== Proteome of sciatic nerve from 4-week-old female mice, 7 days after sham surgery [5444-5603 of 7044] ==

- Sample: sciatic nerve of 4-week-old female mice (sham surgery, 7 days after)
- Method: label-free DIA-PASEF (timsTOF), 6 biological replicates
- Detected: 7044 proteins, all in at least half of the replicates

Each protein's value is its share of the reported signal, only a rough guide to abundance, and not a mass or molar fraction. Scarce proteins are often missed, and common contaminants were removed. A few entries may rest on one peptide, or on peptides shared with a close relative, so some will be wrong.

{"Rank": 5444, "Gene name": "Pus7", "Accession": "Q91VU7", "Abundance (ppm)": 11, "Seen in": "6/6"}
{"Rank": 5445, "Gene name": "Prkd1/Prkd3", "Accession": "Q62101", "Abundance (ppm)": 11, "Seen in": "6/6"}
{"Rank": 5446, "Gene name": "Gtf3c1", "Accession": "Q8K284", "Abundance (ppm)": 11, "Seen in": "6/6"}
{"Rank": 5447, "Gene name": "Mthfs", "Accession": "Q9D110", "Abundance (ppm)": 11, "Seen in": "4/6"}
{"Rank": 5448, "Gene name": "Slc30a1", "Accession": "Q60738", "Abundance (ppm)": 11, "Seen in": "6/6"}
{"Rank": 5449, "Gene name": "Bccip", "Accession": "Q9CWI3", "Abundance (ppm)": 11, "Seen in": "6/6"}
{"Rank": 5450, "Gene name": "Dpy19l1", "Accession": "A6X919", "Abundance (ppm)": 11, "Seen in": "6/6"}
{"Rank": 5451, "Gene name": "Grk5/Grk6", "Accession": "Q8VEB1", "Abundance (ppm)": 11, "Seen in": "6/6"}
{"Rank": 5452, "Gene name": "Hfe", "Accession": "P70387", "Abundance (ppm)": 11, "Seen in": "6/6"}
{"Rank": 5453, "Gene name": "Golph3l", "Accession": "Q8R088", "Abundance (ppm)": 11, "Seen in": "6/6"}
{"Rank": 5454, "Gene name": "Rbm7", "Accession": "Q9CQT2", "Abundance (ppm)": 11, "Seen in": "6/6"}
{"Rank": 5455, "Gene name": "Spata13", "Accession": "Q5DU57", "Abundance (ppm)": 11, "Seen in": "6/6"}
{"Rank": 5456, "Gene name": "Mak16", "Accession": "Q8BGS0", "Abundance (ppm)": 11, "Seen in": "5/6"}
{"Rank": 5457, "Gene name": "Gbp5", "Accession": "Q8CFB4", "Abundance (ppm)": 11, "Seen in": "6/6"}
{"Rank": 5458, "Gene name": "Slc35a1", "Accession": "Q61420", "Abundance (ppm)": 11, "Seen in": "6/6"}
{"Rank": 5459, "Gene name": "Ccdc51", "Accession": "Q3URS9", "Abundance (ppm)": 11, "Seen in": "6/6"}
{"Rank": 5460, "Gene name": "Bcar3", "Accession": "Q9QZK2", "Abundance (ppm)": 11, "Seen in": "6/6"}
{"Rank": 5461, "Gene name": "Magi3", "Accession": "Q9EQJ9", "Abundance (ppm)": 11, "Seen in": "6/6"}
{"Rank": 5462, "Gene name": "Nat9", "Accession": "Q3UG98", "Abundance (ppm)": 11, "Seen in": "4/6"}
{"Rank": 5463, "Gene name": "Psen1", "Accession": "P49769", "Abundance (ppm)": 11, "Seen in": "6/6"}
{"Rank": 5464, "Gene name": "Adgrf5", "Accession": "G5E8Q8", "Abundance (ppm)": 11, "Seen in": "6/6"}
{"Rank": 5465, "Gene name": "Slc25a23", "Accession": "Q6GQS1", "Abundance (ppm)": 11, "Seen in": "6/6"}
{"Rank": 5466, "Gene name": "Rrm1", "Accession": "P07742", "Abundance (ppm)": 11, "Seen in": "6/6"}
{"Rank": 5467, "Gene name": "Sec61a2", "Accession": "Q9JLR1", "Abundance (ppm)": 11, "Seen in": "6/6"}
{"Rank": 5468, "Gene name": "Szrd1", "Accession": "Q6NXN1", "Abundance (ppm)": 11, "Seen in": "6/6"}
{"Rank": 5469, "Gene name": "Casp7", "Accession": "P97864", "Abundance (ppm)": 11, "Seen in": "6/6"}
{"Rank": 5470, "Gene name": "Adam15", "Accession": "O88839", "Abundance (ppm)": 11, "Seen in": "5/6"}
{"Rank": 5471, "Gene name": "Srpk1", "Accession": "O70551", "Abundance (ppm)": 11, "Seen in": "5/6"}
{"Rank": 5472, "Gene name": "Ophn1", "Accession": "Q99J31", "Abundance (ppm)": 11, "Seen in": "6/6"}
{"Rank": 5473, "Gene name": "Pde1a", "Accession": "Q61481", "Abundance (ppm)": 11, "Seen in": "6/6"}
{"Rank": 5474, "Gene name": "Irf2bpl", "Accession": "Q8K3X4", "Abundance (ppm)": 11, "Seen in": "6/6"}
{"Rank": 5475, "Gene name": "Irf2bp1", "Accession": "Q8R3Y8", "Abundance (ppm)": 11, "Seen in": "6/6"}
{"Rank": 5476, "Gene name": "Clip3", "Accession": "B9EHT4", "Abundance (ppm)": 11, "Seen in": "6/6"}
{"Rank": 5477, "Gene name": "Npr2", "Accession": "Q6VVW5", "Abundance (ppm)": 11, "Seen in": "6/6"}
{"Rank": 5478, "Gene name": "Pfdn5", "Accession": "Q9WU28", "Abundance (ppm)": 11, "Seen in": "4/6"}
{"Rank": 5479, "Gene name": "Nat10", "Accession": "Q8K224", "Abundance (ppm)": 11, "Seen in": "6/6"}
{"Rank": 5480, "Gene name": "Grwd1", "Accession": "Q810D6", "Abundance (ppm)": 11, "Seen in": "6/6"}
{"Rank": 5481, "Gene name": "Opa3", "Accession": "Q505D7", "Abundance (ppm)": 11, "Seen in": "5/6"}
{"Rank": 5482, "Gene name": "Gga3", "Accession": "Q8BMI3", "Abundance (ppm)": 11, "Seen in": "6/6"}
{"Rank": 5483, "Gene name": "Tmem229a", "Accession": "B9EJI9", "Abundance (ppm)": 11, "Seen in": "6/6"}
{"Rank": 5484, "Gene name": "Ctdspl", "Accession": "P58465", "Abundance (ppm)": 11, "Seen in": "5/6"}
{"Rank": 5485, "Gene name": "Atat1", "Accession": "Q8K341", "Abundance (ppm)": 11, "Seen in": "6/6"}
{"Rank": 5486, "Gene name": "Madd", "Accession": "Q80U28", "Abundance (ppm)": 11, "Seen in": "6/6"}
{"Rank": 5487, "Gene name": "Fto", "Accession": "Q8BGW1", "Abundance (ppm)": 11, "Seen in": "6/6"}
{"Rank": 5488, "Gene name": "Dmac2l", "Accession": "Q9CRA7", "Abundance (ppm)": 11, "Seen in": "6/6"}
{"Rank": 5489, "Gene name": "Crtac1", "Accession": "Q8R555", "Abundance (ppm)": 11, "Seen in": "5/6"}
{"Rank": 5490, "Gene name": "Plxna4", "Accession": "Q80UG2", "Abundance (ppm)": 11, "Seen in": "6/6"}
{"Rank": 5491, "Gene name": "C1galt1", "Accession": "Q9JJ06", "Abundance (ppm)": 11, "Seen in": "5/6"}
{"Rank": 5492, "Gene name": "Gtf3c4", "Accession": "Q8BMQ2", "Abundance (ppm)": 11, "Seen in": "6/6"}
{"Rank": 5493, "Gene name": "Zhx2", "Accession": "Q8C0C0", "Abundance (ppm)": 11, "Seen in": "6/6"}
{"Rank": 5494, "Gene name": "Nf2", "Accession": "P46662", "Abundance (ppm)": 11, "Seen in": "6/6"}
{"Rank": 5495, "Gene name": "Timm21", "Accession": "Q8CCM6", "Abundance (ppm)": 11, "Seen in": "6/6"}
{"Rank": 5496, "Gene name": "Pnpla6", "Accession": "Q3TRM4", "Abundance (ppm)": 11, "Seen in": "6/6"}
{"Rank": 5497, "Gene name": "Slc35a2", "Accession": "Q9R0M8", "Abundance (ppm)": 11, "Seen in": "5/6"}
{"Rank": 5498, "Gene name": "Heg1", "Accession": "E9Q7X6", "Abundance (ppm)": 11, "Seen in": "5/6"}
{"Rank": 5499, "Gene name": "Saal1", "Accession": "Q9D2C2", "Abundance (ppm)": 11, "Seen in": "6/6"}
{"Rank": 5500, "Gene name": "Rab27a", "Accession": "Q9ERI2", "Abundance (ppm)": 11, "Seen in": "5/6"}
{"Rank": 5501, "Gene name": "Hspbap1", "Accession": "Q8BK58", "Abundance (ppm)": 11, "Seen in": "5/6"}
{"Rank": 5502, "Gene name": "Selenom", "Accession": "Q8VHC3", "Abundance (ppm)": 11, "Seen in": "6/6"}
{"Rank": 5503, "Gene name": "Ltn1", "Accession": "Q6A009", "Abundance (ppm)": 11, "Seen in": "6/6"}
{"Rank": 5504, "Gene name": "Tcaf2", "Accession": "Q921K8", "Abundance (ppm)": 11, "Seen in": "5/6"}
{"Rank": 5505, "Gene name": "Dpf2", "Accession": "Q61103", "Abundance (ppm)": 11, "Seen in": "6/6"}
{"Rank": 5506, "Gene name": "Cwc27", "Accession": "Q3TKY6", "Abundance (ppm)": 11, "Seen in": "6/6"}
{"Rank": 5507, "Gene name": "Cdkn2c", "Accession": "Q60772", "Abundance (ppm)": 11, "Seen in": "6/6"}
{"Rank": 5508, "Gene name": "Egflam", "Accession": "Q4VBE4", "Abundance (ppm)": 11, "Seen in": "6/6"}
{"Rank": 5509, "Gene name": "Psmg3", "Accession": "Q9CZH3", "Abundance (ppm)": 11, "Seen in": "6/6"}
{"Rank": 5510, "Gene name": "Cd5l", "Accession": "Q9QWK4", "Abundance (ppm)": 11, "Seen in": "5/6"}
{"Rank": 5511, "Gene name": "Mrpl4", "Accession": "Q9DCU6", "Abundance (ppm)": 10, "Seen in": "6/6"}
{"Rank": 5512, "Gene name": "Mrps10", "Accession": "Q80ZK0", "Abundance (ppm)": 10, "Seen in": "6/6"}
{"Rank": 5513, "Gene name": "Ldlrap1", "Accession": "Q8C142", "Abundance (ppm)": 10, "Seen in": "6/6"}
{"Rank": 5514, "Gene name": "Adgrg1", "Accession": "Q8K209", "Abundance (ppm)": 10, "Seen in": "5/6"}
{"Rank": 5515, "Gene name": "Syde1", "Accession": "Q9DBZ9", "Abundance (ppm)": 10, "Seen in": "6/6"}
{"Rank": 5516, "Gene name": "Lrrc8b", "Accession": "Q5DU41", "Abundance (ppm)": 10, "Seen in": "6/6"}
{"Rank": 5517, "Gene name": "Mre11", "Accession": "Q61216", "Abundance (ppm)": 10, "Seen in": "6/6"}
{"Rank": 5518, "Gene name": "Gnl3", "Accession": "Q8CI11", "Abundance (ppm)": 10, "Seen in": "6/6"}
{"Rank": 5519, "Gene name": "Mettl3", "Accession": "Q8C3P7", "Abundance (ppm)": 10, "Seen in": "6/6"}
{"Rank": 5520, "Gene name": "Pcdhga4", "Accession": "Q91XY4", "Abundance (ppm)": 10, "Seen in": "6/6"}
{"Rank": 5521, "Gene name": "Arhgef10l", "Accession": "A2AWP8", "Abundance (ppm)": 10, "Seen in": "6/6"}
{"Rank": 5522, "Gene name": "Cys1", "Accession": "Q8R4T1", "Abundance (ppm)": 10, "Seen in": "6/6"}
{"Rank": 5523, "Gene name": "Crnkl1", "Accession": "P63154", "Abundance (ppm)": 10, "Seen in": "6/6"}
{"Rank": 5524, "Gene name": "Armcx2", "Accession": "Q6A058", "Abundance (ppm)": 10, "Seen in": "5/6"}
{"Rank": 5525, "Gene name": "Wapl", "Accession": "Q65Z40", "Abundance (ppm)": 10, "Seen in": "6/6"}
{"Rank": 5526, "Gene name": "Ctdp1", "Accession": "Q7TSG2", "Abundance (ppm)": 10, "Seen in": "6/6"}
{"Rank": 5527, "Gene name": "Gba2", "Accession": "Q69ZF3", "Abundance (ppm)": 10, "Seen in": "6/6"}
{"Rank": 5528, "Gene name": "Unc119/Unc119b", "Accession": "Q9Z2R6", "Abundance (ppm)": 10, "Seen in": "4/6"}
{"Rank": 5529, "Gene name": "Dhrs11", "Accession": "Q3U0B3", "Abundance (ppm)": 10, "Seen in": "6/6"}
{"Rank": 5530, "Gene name": "Alg10b", "Accession": "Q3UGP8", "Abundance (ppm)": 10, "Seen in": "6/6"}
{"Rank": 5531, "Gene name": "Tenm3", "Accession": "Q9WTS6", "Abundance (ppm)": 10, "Seen in": "6/6"}
{"Rank": 5532, "Gene name": "Mycbp", "Accession": "Q9EQS3", "Abundance (ppm)": 10, "Seen in": "5/6"}
{"Rank": 5533, "Gene name": "Wdr45", "Accession": "Q91VM3", "Abundance (ppm)": 10, "Seen in": "6/6"}
{"Rank": 5534, "Gene name": "Lsg1", "Accession": "Q3UM18", "Abundance (ppm)": 10, "Seen in": "5/6"}
{"Rank": 5535, "Gene name": "Foxo3", "Accession": "Q9WVH4", "Abundance (ppm)": 10, "Seen in": "6/6"}
{"Rank": 5536, "Gene name": "Ubp1", "Accession": "Q811S7", "Abundance (ppm)": 10, "Seen in": "6/6"}
{"Rank": 5537, "Gene name": "Gdpgp1", "Accession": "Q3TLS3", "Abundance (ppm)": 10, "Seen in": "6/6"}
{"Rank": 5538, "Gene name": "Gtf2a1", "Accession": "Q99PM3", "Abundance (ppm)": 10, "Seen in": "5/6"}
{"Rank": 5539, "Gene name": "Clcn3", "Accession": "P51791", "Abundance (ppm)": 10, "Seen in": "5/6"}
{"Rank": 5540, "Gene name": "Lmbrd1", "Accession": "Q8K0B2", "Abundance (ppm)": 10, "Seen in": "5/6"}
{"Rank": 5541, "Gene name": "Rnf20", "Accession": "Q5DTM8", "Abundance (ppm)": 10, "Seen in": "6/6"}
{"Rank": 5542, "Gene name": "Mrpl48", "Accession": "Q8JZS9", "Abundance (ppm)": 10, "Seen in": "6/6"}
{"Rank": 5543, "Gene name": "Bcl10", "Accession": "Q9Z0H7", "Abundance (ppm)": 10, "Seen in": "6/6"}
{"Rank": 5544, "Gene name": "Ints1", "Accession": "Q6P4S8", "Abundance (ppm)": 10, "Seen in": "6/6"}
{"Rank": 5545, "Gene name": "Ttc27", "Accession": "Q8CD92", "Abundance (ppm)": 10, "Seen in": "6/6"}
{"Rank": 5546, "Gene name": "Ntan1", "Accession": "Q64311", "Abundance (ppm)": 10, "Seen in": "6/6"}
{"Rank": 5547, "Gene name": "Pde2a", "Accession": "Q922S4", "Abundance (ppm)": 10, "Seen in": "6/6"}
{"Rank": 5548, "Gene name": "Cdip1", "Accession": "Q9DB75", "Abundance (ppm)": 10, "Seen in": "4/6"}
{"Rank": 5549, "Gene name": "Nrbf2", "Accession": "Q8VCQ3", "Abundance (ppm)": 10, "Seen in": "5/6"}
{"Rank": 5550, "Gene name": "Fmnl3", "Accession": "Q6ZPF4", "Abundance (ppm)": 10, "Seen in": "6/6"}
{"Rank": 5551, "Gene name": "Mrpl49", "Accession": "Q9CQ40", "Abundance (ppm)": 10, "Seen in": "6/6"}
{"Rank": 5552, "Gene name": "Ago3", "Accession": "Q8CJF9", "Abundance (ppm)": 10, "Seen in": "6/6"}
{"Rank": 5553, "Gene name": "Selenoh", "Accession": "Q3UQA7", "Abundance (ppm)": 10, "Seen in": "6/6"}
{"Rank": 5554, "Gene name": "Ankzf1", "Accession": "Q80UU1", "Abundance (ppm)": 10, "Seen in": "5/6"}
{"Rank": 5555, "Gene name": "Nudt19", "Accession": "P11930", "Abundance (ppm)": 10, "Seen in": "6/6"}
{"Rank": 5556, "Gene name": "Mcfd2", "Accession": "Q8K5B2", "Abundance (ppm)": 10, "Seen in": "4/6"}
{"Rank": 5557, "Gene name": "Ankrd13c", "Accession": "Q3UX43", "Abundance (ppm)": 10, "Seen in": "6/6"}
{"Rank": 5558, "Gene name": "Klhl42", "Accession": "Q8BFQ9", "Abundance (ppm)": 10, "Seen in": "4/6"}
{"Rank": 5559, "Gene name": "Tenm2", "Accession": "Q9WTS5", "Abundance (ppm)": 10, "Seen in": "6/6"}
{"Rank": 5560, "Gene name": "Tgtp1/Tgtp2", "Accession": "Q62293", "Abundance (ppm)": 10, "Seen in": "4/6"}
{"Rank": 5561, "Gene name": "Rgs7", "Accession": "O54829", "Abundance (ppm)": 10, "Seen in": "5/6"}
{"Rank": 5562, "Gene name": "Nfyc", "Accession": "P70353", "Abundance (ppm)": 10, "Seen in": "6/6"}
{"Rank": 5563, "Gene name": "Wdr12", "Accession": "Q9JJA4", "Abundance (ppm)": 10, "Seen in": "6/6"}
{"Rank": 5564, "Gene name": "Zdhhc3", "Accession": "Q8R173", "Abundance (ppm)": 10, "Seen in": "6/6"}
{"Rank": 5565, "Gene name": "Kdm3b", "Accession": "Q6ZPY7", "Abundance (ppm)": 10, "Seen in": "6/6"}
{"Rank": 5566, "Gene name": "Tnfaip8l2", "Accession": "Q9D8Y7", "Abundance (ppm)": 10, "Seen in": "4/6"}
{"Rank": 5567, "Gene name": "Cmip", "Accession": "Q9D486", "Abundance (ppm)": 10, "Seen in": "6/6"}
{"Rank": 5568, "Gene name": "Phaf1", "Accession": "Q922R1", "Abundance (ppm)": 10, "Seen in": "6/6"}
{"Rank": 5569, "Gene name": "Ylpm1", "Accession": "Q9R0I7", "Abundance (ppm)": 10, "Seen in": "6/6"}
{"Rank": 5570, "Gene name": "Spns1", "Accession": "Q8R0G7", "Abundance (ppm)": 10, "Seen in": "6/6"}
{"Rank": 5571, "Gene name": "Cyp4f3", "Accession": "Q99N16", "Abundance (ppm)": 10, "Seen in": "5/6"}
{"Rank": 5572, "Gene name": "Ifi203", "Accession": "O35368", "Abundance (ppm)": 10, "Seen in": "6/6"}
{"Rank": 5573, "Gene name": "Xpo6", "Accession": "Q924Z6", "Abundance (ppm)": 10, "Seen in": "6/6"}
{"Rank": 5574, "Gene name": "Nol7", "Accession": "Q9D7Z3", "Abundance (ppm)": 10, "Seen in": "6/6"}
{"Rank": 5575, "Gene name": "Psd3", "Accession": "Q2PFD7", "Abundance (ppm)": 10, "Seen in": "5/6"}
{"Rank": 5576, "Gene name": "Sgip1", "Accession": "Q8VD37", "Abundance (ppm)": 10, "Seen in": "6/6"}
{"Rank": 5577, "Gene name": "Pdcd2", "Accession": "P46718", "Abundance (ppm)": 10, "Seen in": "6/6"}
{"Rank": 5578, "Gene name": "Pde8a", "Accession": "O88502", "Abundance (ppm)": 10, "Seen in": "5/6"}
{"Rank": 5579, "Gene name": "Polr1c", "Accession": "P52432", "Abundance (ppm)": 10, "Seen in": "6/6"}
{"Rank": 5580, "Gene name": "Camkk2", "Accession": "Q8C078", "Abundance (ppm)": 10, "Seen in": "4/6"}
{"Rank": 5581, "Gene name": "Rcbtb1", "Accession": "Q6NXM2", "Abundance (ppm)": 10, "Seen in": "6/6"}
{"Rank": 5582, "Gene name": "Rpl7l1", "Accession": "Q9D8M4", "Abundance (ppm)": 10, "Seen in": "6/6"}
{"Rank": 5583, "Gene name": "Pelp1", "Accession": "Q9DBD5", "Abundance (ppm)": 10, "Seen in": "6/6"}
{"Rank": 5584, "Gene name": "Zfand2b", "Accession": "Q91X58", "Abundance (ppm)": 10, "Seen in": "6/6"}
{"Rank": 5585, "Gene name": "Kat7", "Accession": "Q5SVQ0", "Abundance (ppm)": 10, "Seen in": "6/6"}
{"Rank": 5586, "Gene name": "Vezt", "Accession": "Q3ZK22", "Abundance (ppm)": 10, "Seen in": "6/6"}
{"Rank": 5587, "Gene name": "Smc4", "Accession": "Q8CG47", "Abundance (ppm)": 10, "Seen in": "6/6"}
{"Rank": 5588, "Gene name": "Psmg4", "Accession": "P0C7N9", "Abundance (ppm)": 10, "Seen in": "6/6"}
{"Rank": 5589, "Gene name": "Soga1", "Accession": "Soga1", "Abundance (ppm)": 10, "Seen in": "5/6"}
{"Rank": 5590, "Gene name": "Ddx41", "Accession": "Q91VN6", "Abundance (ppm)": 10, "Seen in": "6/6"}
{"Rank": 5591, "Gene name": "Ctc1", "Accession": "Q5SUQ9", "Abundance (ppm)": 10, "Seen in": "6/6"}
{"Rank": 5592, "Gene name": "mt-Nd3", "Accession": "P03899", "Abundance (ppm)": 10, "Seen in": "5/6"}
{"Rank": 5593, "Gene name": "Ppp3cc", "Accession": "P48455", "Abundance (ppm)": 10, "Seen in": "6/6"}
{"Rank": 5594, "Gene name": "Sugp1", "Accession": "Q8CH02", "Abundance (ppm)": 10, "Seen in": "6/6"}
{"Rank": 5595, "Gene name": "Inpp5b", "Accession": "Q8K337", "Abundance (ppm)": 10, "Seen in": "6/6"}
{"Rank": 5596, "Gene name": "Xaf1", "Accession": "Q5NBU8", "Abundance (ppm)": 10, "Seen in": "6/6"}
{"Rank": 5597, "Gene name": "Raf1", "Accession": "Q99N57", "Abundance (ppm)": 10, "Seen in": "6/6"}
{"Rank": 5598, "Gene name": "Ttc4", "Accession": "Q8R3H9", "Abundance (ppm)": 10, "Seen in": "6/6"}
{"Rank": 5599, "Gene name": "Wdr43", "Accession": "Q6ZQL4", "Abundance (ppm)": 10, "Seen in": "6/6"}
{"Rank": 5600, "Gene name": "Edem3", "Accession": "Q2HXL6", "Abundance (ppm)": 10, "Seen in": "6/6"}
{"Rank": 5601, "Gene name": "Bcl2l2", "Accession": "P70345", "Abundance (ppm)": 10, "Seen in": "6/6"}
{"Rank": 5602, "Gene name": "Slco3a1", "Accession": "Q8R3L5", "Abundance (ppm)": 10, "Seen in": "5/6"}
{"Rank": 5603, "Gene name": "Ubl7", "Accession": "Q91W67", "Abundance (ppm)": 10, "Seen in": "6/6"}